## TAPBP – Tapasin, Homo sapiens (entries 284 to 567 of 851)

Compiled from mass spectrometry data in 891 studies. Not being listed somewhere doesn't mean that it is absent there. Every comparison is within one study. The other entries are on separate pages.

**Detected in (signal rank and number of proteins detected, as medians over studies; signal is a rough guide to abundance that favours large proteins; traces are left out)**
breast	no. 1600 of 4200 (4 studies, 330 to 2300)
HepaRG cells	no. 1200 of 2200 (3 studies, 900 to 1200)
cholangiocytes	no. 2200 of 7500 (1 study)
amniotic fluid cells	no. 1300 of 2700 (1 study)
B-ALL cells	no. 1100 of 1800 (1 study)
iPSC-derived microglia	no. 1800 of 5000 (2 studies)
MDA-MB-231 cells	no. 1800 of 4900 (26 studies, middle half 1300 to 2900)
aortic valve	no. 1600 of 3800 (1 study)
pancreatic cancer cell lines	no. 1500 of 3500 (1 study)
NCH82 cells	no. 1300 of 2600 (1 study)
SKOV3-IP1 cells	no. 2000 of 6300 (1 study)
NCI-H1975 cells	no. 1900 of 5500 (2 studies, 1800 to 2000)
RPTEC/TERT1 cells	no. 1500 of 3300 (2 studies, 1400 to 1600)
OVCAR-8 cells	no. 2100 of 6300 (2 studies, 1600 to 2500)
MFM223 and MDA-MB-231 cells	no. 2200 of 6900 (1 study)
OVCAR-3 cells	no. 2400 of 8700 (2 studies, 1700 to 3100)
medulloblastoma tumor	no. 2400 of 8300 (1 study)
SK-BR-3 cells	no. 1900 of 5600 (1 study)
HBLAK cells	no. 1300 of 2400 (1 study)
nasal epithelium ALI culture (Homo sapiens with Severe acute respiratory syndrome coronavirus 2)	no. 1700 of 4300 (1 study)
HFF-1 cells	no. 1800 of 4700 (4 studies, 1500 to 2100)
SaOS-2 cells	no. 2200 of 7000 (1 study)
T24 cells	no. 2000 of 5700 (3 studies, 1900 to 3600)
PSN1 cells	no. 2500 of 8900 (1 study)
trophectoderm stem cells	no. 1500 of 3000 (1 study)
PC-3 cells	no. 2200 of 6600 (8 studies, middle half 1500 to 2800)
proximal tubular epithelial cells	no. 2100 of 6400 (1 study)
HepG2 cells	no. 2100 of 6200 (19 studies, middle half 1800 to 2800)
craniopharyngioma	no. 1600 of 3600 (1 study)
ascending colon	no. 1300 of 2300 (1 study)
colon mucosa	no. 1600 of 3700 (4 studies, 1000 to 2300)
HCC1937 cells	no. 1700 of 4100 (1 study)
urinary bladder	no. 1800 of 4600 (1 study)
vertebra bone marrow	no. 2000 of 5400 (1 study)
NB4 cells	no. 1900 of 4900 (2 studies, 1300 to 2500)
BT12 cells	no. 1300 of 2400 (1 study)
CuFi-5 cells	no. 1600 of 3700 (1 study)
Jurkat cells	no. 2200 of 6500 (11 studies, middle half 1700 to 3100)
HFE145 cells	no. 1300 of 2400 (1 study)
BPH1 cells	no. 1100 of 1600 (1 study)
HSB-2 cells	no. 1600 of 3300 (1 study)
colon submucosa/wall	no. 1500 of 3000 (1 study)
bone marrow leukemic blasts	no. 1300 of 2200 (1 study)
KMS-34 cells	no. 1900 of 4700 (1 study)
U251 cells	no. 2000 of 5400 (3 studies, 1700 to 2200)
bronchial epithelial cells (Homo sapiens with Severe acute respiratory syndrome-related coronavirus)	no. 2000 of 5400 (1 study)
A549-ACE2 cells (Homo sapiens with Severe acute respiratory syndrome-related coronavirus)	no. 2100 of 5700 (1 study)
OV231 cells	no. 2300 of 7200 (1 study)
Caco-2 cells	no. 2300 of 6800 (3 studies, 2000 to 5000)
neutrophils	no. 1500 of 3100 (4 studies, 1200 to 1700)
right atrial appendage	no. 1700 of 3900 (1 study)
RD cells	no. 2400 of 7700 (2 studies, 1900 to 3000)
RS4;11 cells	no. 2100 of 5800 (1 study)
Hs 766T cells	no. 1500 of 2700 (1 study)
gastric cancer cell lines	no. 2400 of 7500 (1 study)
THP-1 cells (Homo sapiens with Semliki Forest virus)	no. 2000 of 4900 (1 study)
HL-60 cells	no. 2100 of 5500 (2 studies, 1600 to 2600)
liver	no. 2000 of 4800 (16 studies, middle half 1700 to 2500)
hepatocyte spheroids	no. 1600 of 3100 (1 study)
BEAS-2B cells	no. 2000 of 5100 (2 studies, 1200 to 2800)
hCMEC/D3 cells	no. 2100 of 5500 (2 studies, 2000 to 2200)
H460 cells	no. 2300 of 6500 (1 study)
LGG275 astrocytoma cells	no. 2100 of 5300 (1 study)
skull bone marrow	no. 1900 of 4300 (1 study)
KM12C cells	no. 2300 of 6800 (1 study)
HEL92.1.7 cells	no. 2200 of 5800 (1 study)
SNU-423 cells	no. 2300 of 6600 (1 study)
epidermis of skin equivalent	no. 1700 of 3700 (1 study)
umbilical vein endothelial cells	no. 2200 of 5900 (3 studies, 1600 to 3200)
LM3 cells	no. 2100 of 5300 (1 study)
Panc 10.05 cells	no. 2100 of 5500 (1 study)
T47D cells	no. 2200 of 5700 (4 studies, 1800 to 3800)
high-grade glioma	no. 2000 of 4600 (1 study)
JJN-3 cells	no. 2700 of 8400 (1 study)
leukemic stem/progenitor cells	no. 2600 of 7800 (1 study)
LOUCY cells	no. 1800 of 3600 (1 study)
heart	no. 1900 of 4200 (1 study)
HPB-ALL cells	no. 1700 of 3200 (1 study)
pleura	no. 2200 of 5500 (1 study)
esophageal epithelium	no. 1500 of 2500 (1 study)
A549-ACE2 cells (Homo sapiens with Severe acute respiratory syndrome coronavirus 2)	no. 2200 of 5700 (1 study)
SK-N-BE(2) cells	no. 2600 of 7600 (1 study)
synovial fibroblasts	no. 2300 of 6000 (1 study)
diffuse intrinsic pontine glioma cells	no. 1500 of 2600 (1 study)
HMC3 cells	no. 2700 of 8100 (2 studies, 2400 to 2900)
brain microvascular endothelial cells	no. 2100 of 4900 (5 studies, 2000 to 2500)
MCF-7 cells	no. 2500 of 6700 (14 studies, middle half 1800 to 3700)
bronchial epithelial cells (Homo sapiens with Severe acute respiratory syndrome coronavirus 2)	no. 2200 of 5400 (1 study)
OCI-AML5 cells	no. 2300 of 5900 (1 study)
Ewing sarcoma cells	no. 2600 of 7300 (1 study)
U937 cells	no. 2200 of 5400 (6 studies, 1600 to 3200)
DLD-1 cells	no. 2300 of 5600 (6 studies, 1200 to 4200)
amnion	no. 1400 of 2100 (1 study)
dermis	no. 1500 of 2500 (2 studies)
lymphoblastoid cells	no. 1800 of 3600 (2 studies, 1700 to 2000)
skeletal muscle	no. 2100 of 4700 (3 studies, 1600 to 3100)
bronchial epithelial cells	no. 2100 of 4600 (2 studies, 1900 to 2200)
QH cells	no. 1800 of 3500 (1 study)
tear fluid	no. 1500 of 2600 (2 studies, 1100 to 2000)
organotypic epidermis	no. 2500 of 6700 (1 study)
SKM-1 cells	no. 2400 of 6000 (1 study)
SK-MEL-147 cells	no. 2700 of 8000 (1 study)
IMR-90 cells	no. 2700 of 7500 (1 study)
bone marrow mesenchymal stromal cells	no. 2100 of 4800 (2 studies, 1600 to 2600)
HBEC3-KT cells	no. 2100 of 4600 (1 study)
HMEC-1 cells	no. 1800 of 3300 (1 study)
TEX cells	no. 2600 of 6800 (1 study)
U2OS cells	no. 2500 of 6500 (12 studies, middle half 1900 to 3100)
articular chondrocytes	no. 2600 of 7200 (1 study)
metastatic tumor	no. 1400 of 2100 (1 study)
SW1990 cells	no. 2600 of 7000 (1 study)
CD34+ hematopoietic stem/progenitor cells	no. 2600 of 7000 (1 study)
MOLT-16 cells	no. 1800 of 3400 (1 study)
adrenal gland	no. 2500 of 6300 (3 studies, 1900 to 4100)
ALL-SIL cells	no. 1800 of 3300 (1 study)
hepatocytes	no. 2200 of 4800 (4 studies, 2100 to 2600)
pancreatic islets	no. 2400 of 5800 (2 studies, 2200 to 2600)
alveolar type 2 epithelial cells	no. 1600 of 2600 (1 study)
skin organoid epidermis	no. 2700 of 7100 (1 study)
MOLT-4 cells	no. 2400 of 5600 (2 studies)
H1975 cells	no. 1800 of 3000 (1 study)
SK-MEL-28 cells	no. 2700 of 7000 (2 studies, 1700 to 3700)
mesangial cells	no. 2700 of 6800 (1 study)
kidney tubular epithelial cells	no. 3100 of 9200 (1 study)
BT-474 cells	no. 2900 of 7700 (2 studies, 2600 to 3100)
LS1034 cells	no. 2900 of 7900 (1 study)
MD55A3 cells	no. 2900 of 7700 (1 study)
TT cells	no. 3000 of 8100 (1 study)
ML-2 cells	no. 2500 of 5800 (1 study)
lung microvascular endothelial cells	no. 2200 of 4600 (1 study)
nasal epithelium ALI culture	no. 2200 of 4300 (1 study)
cancer-associated fibroblasts	no. 2700 of 6700 (2 studies, 1300 to 4100)
LNCaP cells	no. 2900 of 7700 (2 studies, 2900 to 3000)
fibroblastic foci	no. 1700 of 2700 (1 study)
RKO cells	no. 2600 of 5900 (5 studies, 2100 to 3300)
K029A cells	no. 2700 of 6600 (1 study)
skeletal muscle myotubes	no. 2000 of 3600 (1 study)
mesenchymal stem cells	no. 1900 of 3300 (3 studies, 740 to 2200)
Merkel cell carcinoma xenograft tumor (Homo sapiens with Mus musculus)	no. 3500 of 11000 (1 study)
Flp-In T-REx 293 cells	no. 3100 of 8300 (1 study)
PEER cells	no. 2000 of 3400 (1 study)
sonicate fluid	no. 1800 of 2700 (1 study)
JeKo-1 cells	no. 2500 of 5500 (1 study)
honeycomb cyst airway	no. 2000 of 3500 (1 study)
KARPAS-45 cells	no. 2000 of 3400 (1 study)
low-density neutrophils	no. 1900 of 3100 (1 study)
SIG-M5 cells	no. 2600 of 5800 (1 study)
coronary artery endothelial cells	no. 2400 of 4800 (1 study)
MIA PaCa-2 cells	no. 2800 of 6500 (6 studies, 2300 to 3700)
OMM2.3 cells	no. 2000 of 3300 (1 study)
Tig120 fibroblasts	no. 2000 of 3500 (1 study)
meninges	no. 2000 of 3100 (1 study)
A549-ACE2 cells	no. 2600 of 5700 (1 study)
U1 cells (Homo sapiens with Human immunodeficiency virus 1)	no. 2800 of 6400 (1 study)
IGROV1 cells	no. 2500 of 5200 (1 study)
Hs 578T cells	no. 2700 of 5800 (1 study)
HFF-1 cells (Homo sapiens with Monkeypox virus)	no. 2000 of 3000 (1 study)
VL-17A cells	no. 2800 of 6100 (1 study)
C3A cells	no. 2100 of 3400 (1 study)
OCI-AML2 cells	no. 2600 of 5200 (2 studies, 2200 to 3000)
A-498 cells	no. 3100 of 7400 (1 study)
P12-ICHIKAWA cells	no. 2100 of 3300 (1 study)
BT-549 cells	no. 3000 of 7000 (3 studies, 960 to 4700)
pancreatic ductal adenocarcinoma xenograft (Homo sapiens with Mus musculus)	no. 1900 of 2800 (1 study)
left ventricle	no. 2700 of 5600 (4 studies, 2400 to 3000)
CCRF-CEM cells	no. 2200 of 3600 (1 study)
HFFF-TERT fibroblasts (Homo sapiens with human cytomegalovirus)	no. 3100 of 7300 (1 study)
T-ALL cells	no. 3200 of 7500 (1 study)
HK-2 cells (Homo sapiens with Severe acute respiratory syndrome coronavirus 2)	no. 2400 of 4300 (1 study)
OCI-AML3 cells	no. 2900 of 6000 (1 study)
SK-N-SH cells (Homo sapiens with Severe acute respiratory syndrome coronavirus 2)	no. 2500 of 4600 (1 study)
BJ-5ta cells	no. 3000 of 6400 (1 study)
AC16 cells	no. 3000 of 6500 (2 studies, 2200 to 3900)
OCI-Ly1 cells	no. 3300 of 7900 (1 study)
MRC-5 cells	no. 2900 of 5900 (1 study)
A549 cells	no. 3100 of 6900 (17 studies, middle half 2100 to 4200)
brain	no. 2700 of 5100 (3 studies, 1500 to 3100)
K562 cells	no. 3300 of 7500 (8 studies, middle half 3100 to 4700)
colorectal cancer organoids	no. 3100 of 6400 (1 study)
HPAF-II cells	no. 2400 of 3800 (2 studies, 1900 to 2900)
medulloblastoma	no. 3400 of 7700 (2 studies, 2300 to 4400)
RH36 cells	no. 2500 of 4300 (1 study)
kidney cortex	no. 3000 of 6200 (1 study)
PLB-985 cells	no. 3000 of 5900 (1 study)
22Rv1 cells	no. 3000 of 5900 (4 studies, 1800 to 3500)
Calu-3 cells (Homo sapiens with Severe acute respiratory syndrome coronavirus 2)	no. 3400 of 7400 (3 studies, 740 to 3700)
HT-1080 cells	no. 3500 of 8200 (3 studies, 1300 to 4400)
KM12 cells	no. 3200 of 6700 (1 study)
HFFF2 cells (Homo sapiens with Human betaherpesvirus 5)	no. 3200 of 6800 (1 study)
liver spheroids	no. 3000 of 5900 (1 study)
cerebellum	no. 2400 of 3700 (1 study)
H4 neuroglioma cells	no. 2300 of 3500 (1 study)
iPSC-derived astrocytes (Homo sapiens with JC polyomavirus)	no. 3500 of 7600 (1 study)
MelJuSo cells	no. 3200 of 6700 (1 study)
HPNE cells	no. 2800 of 4900 (1 study)
MRC-5 cells (Homo sapiens with Simian adenovirus Y25 with Severe acute respiratory syndrome coronavirus 2)	no. 3100 of 5900 (1 study)
colon cancer cells	no. 3200 of 6100 (1 study)
foreskin fibroblasts	no. 2900 of 5100 (2 studies, 1900 to 3900)
N/TERT keratinocytes	no. 2800 of 4700 (1 study)
ARPE-19 cells	no. 3300 of 6600 (2 studies, 1100 to 5500)
white matter	no. 3000 of 5200 (2 studies, 2400 to 3500)
Hep3B2.1-7 cells	no. 3300 of 6600 (1 study)
HEK293 cells	no. 3500 of 7200 (19 studies, middle half 2900 to 4200)
left atrium	no. 3000 of 5300 (1 study)
bladder cancer cell lines	no. 2900 of 4900 (1 study)
HCT116 cells	no. 3400 of 6700 (13 studies, middle half 2400 to 3700)
HEK293T cells	no. 3500 of 7100 (5 studies, 1100 to 4700)
HFFF2 cells	no. 3400 of 6700 (1 study)
anterior lens capsule	no. 3100 of 5500 (1 study)
MDA-MB-231-LM2 cells	no. 3100 of 5600 (1 study)
CHME3 cells	no. 2600 of 3800 (1 study)
dermal lymphatic endothelial cells	no. 2900 of 4600 (1 study)
prostate cancer cells	no. 3900 of 8400 (2 studies, 3400 to 4300)
hippocampus	no. 2700 of 4200 (1 study)
A549 cells (Homo sapiens with Influenza A virus)	no. 3200 of 5600 (3 studies, 2800 to 3600)
sperm	no. 3000 of 5000 (3 studies, 2300 to 3000)
right atrium	no. 3100 of 5200 (2 studies, 2600 to 3600)
AC16 cells (Homo sapiens with Severe acute respiratory syndrome coronavirus 2)	no. 2800 of 4400 (1 study)
cortical organoids	no. 3000 of 4900 (1 study)
BT-20 cells	no. 3300 of 6000 (2 studies, 2200 to 4500)
heart left ventricle	no. 3200 of 5500 (3 studies, 2100 to 3500)
HEK293 Flp-In cells	no. 4000 of 8400 (1 study)
urothelial tumoroids	no. 2700 of 3800 (1 study)
MCF7 and T47D cells	no. 3700 of 7400 (1 study)
ES-2 cells	no. 3100 of 4800 (1 study)
UT-7 cells	no. 3400 of 5900 (1 study)
HAP1 cells	no. 3900 of 7800 (4 studies, 3200 to 4700)
EA.hy926 cells	no. 4000 of 7900 (2 studies, 3000 to 4900)
patient-derived glioblastoma cells	no. 2900 of 4100 (1 study)
iPSC-derived cardiomyocytes	no. 4700 of 11000 (1 study)
cerebral organoids	no. 3100 of 4700 (1 study)
KBM-7 cells	no. 3900 of 7500 (1 study)
QBI-293 cells	no. 3800 of 7000 (1 study)
cerebral cortex	no. 3600 of 6100 (2 studies, 3500 to 3600)
cancer cell lines	no. 3800 of 6900 (2 studies, 3600 to 4000)
fibroblasts (Homo sapiens with Human betaherpesvirus 5)	no. 3800 of 6900 (1 study)
choroid plexus organoids	no. 3700 of 6300 (1 study)
myocardium	no. 3600 of 6000 (1 study)
renal proximal tubular epithelial cells	no. 4100 of 7500 (1 study)
A375 cells	no. 3700 of 6200 (10 studies, middle half 3300 to 4000)
HFFF-TERT fibroblasts	no. 3900 of 6900 (2 studies, 3600 to 4300)
hTERT RPE-1 cells	no. 4200 of 7800 (2 studies, 3400 to 5000)
NCI-H929 cells	no. 4400 of 8500 (1 study)
SNU-C5 cells (Homo sapiens with Escherichia coli)	no. 4600 of 9100 (1 study)
HFFF-TERT fibroblasts (Homo sapiens with Vaccinia virus)	no. 4000 of 6900 (2 studies, 3700 to 4300)
Kasumi-1 cells	no. 3700 of 5900 (1 study)
HFFF-TERT fibroblasts (Homo sapiens with Human betaherpesvirus 5)	no. 4100 of 7000 (2 studies, 3200 to 4900)
SNU-C5 cells	no. 4300 of 8000 (1 study)
renal proximal tubular epithelial cells (Homo sapiens with BK polyomavirus)	no. 4200 of 7500 (1 study)
metastatic pancreatic ductal adenocarcinoma tumor	no. 4100 of 7000 (1 study)
iPSC-derived endothelial cells	no. 4100 of 6700 (1 study)
1BR3-hTERT cells	no. 4300 of 7400 (1 study)
urothelial cells (Homo sapiens with BK polyomavirus)	no. 4400 of 7500 (1 study)
A549-hACE2 cells (Homo sapiens with Severe acute respiratory syndrome coronavirus 2)	no. 4200 of 6700 (1 study)
induced pluripotent stem cells	no. 4500 of 7900 (6 studies, 2700 to 5400)
luminal progenitor cells	no. 3900 of 5800 (1 study)
SW620 cells	no. 4200 of 6800 (3 studies, 1900 to 4800)
WM239A cells	no. 4400 of 7200 (1 study)
A549-hACE2 cells	no. 4200 of 6700 (1 study)
urothelial cells	no. 4500 of 7500 (1 study)
ovarian clear cell carcinoma cells	no. 4100 of 6100 (1 study)
fibroblasts (Homo sapiens with human cytomegalovirus)	no. 4200 of 6600 (1 study)
GP2d cells	no. 4100 of 6200 (1 study)
OV81.2 cells	no. 4500 of 7200 (1 study)
T-REx-293 cells	no. 5000 of 8900 (1 study)
Caco-2 cells (Homo sapiens with Severe acute respiratory syndrome coronavirus 2)	no. 4600 of 7400 (1 study)
NALM-6 cells	no. 4800 of 8100 (1 study)
fibroblasts (Homo sapiens with Murine respirovirus)	no. 4600 of 7300 (1 study)
Flp-In 293 cells	no. 4700 of 7700 (1 study)
RC-K8 cells	no. 4800 of 7800 (1 study)
kidney tubulointerstitium	no. 4500 of 6800 (1 study)
293T cells	no. 4800 of 7600 (1 study)
293T cells (Homo sapiens with Severe acute respiratory syndrome coronavirus 2)	no. 4800 of 7600 (1 study)
BLM cells	no. 4900 of 7700 (1 study)
1321N1 cells	no. 5800 of 11000 (1 study)
NCI-H1568 cells	no. 4700 of 7200 (1 study)
embryonic stem cells	no. 4900 of 7200 (1 study)
mammary xenograft tumor (Homo sapiens with Mus musculus)	no. 5400 of 8100 (1 study)
D283 Med cells	no. 6000 of 9600 (1 study)
lentoid bodies	no. 5700 of 8700 (1 study)

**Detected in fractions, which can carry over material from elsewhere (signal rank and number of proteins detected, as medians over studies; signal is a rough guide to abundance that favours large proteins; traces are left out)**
P493-6 cells, membranes	no. 95 of 2700 (1 study)
DOK cells, migrasomes	no. 91 of 2300 (1 study)
myeloma plasma cells, cell surface	no. 160 of 2000 (1 study)
lung, extracellular vesicles	no. 160 of 1800 (1 study)